Isoform of F7BRM1, Microtubule associated protein 1 light chain 3 beta (LOC100060547) in Equus caballus

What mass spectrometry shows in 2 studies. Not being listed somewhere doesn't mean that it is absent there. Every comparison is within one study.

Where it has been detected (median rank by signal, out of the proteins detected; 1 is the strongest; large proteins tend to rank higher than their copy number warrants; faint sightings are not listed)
deep digital flexor tendon [no. 1200 of 3900 (1 study)]
superficial digital flexor tendon [no. 1300 of 4600 (1 study)]
common digital extensor tendon [no. 1300 of 3800 (1 study)]
left atrium [no. 1400 of 3100 (1 study)]
left ventricle [no. 1300 of 2700 (1 study)]
right atrium [no. 1500 of 3000 (1 study)]